## Mus musculus Zfp65, Zfp71-rs1 protein [Q91W94]

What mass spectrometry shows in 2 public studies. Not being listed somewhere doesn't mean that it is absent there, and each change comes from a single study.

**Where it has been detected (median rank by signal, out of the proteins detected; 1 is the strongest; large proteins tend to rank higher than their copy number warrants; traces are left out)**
• glomerulus  no. 2800 of 6300 (1 study)
• IMG microglial cells  no. 4800 of 8300 (1 study)

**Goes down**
• LPS (24 h) vs untreated, in wild type cells, in immortalized adult-derived mouse microglial (IMG) cells: 1.5× (n=3)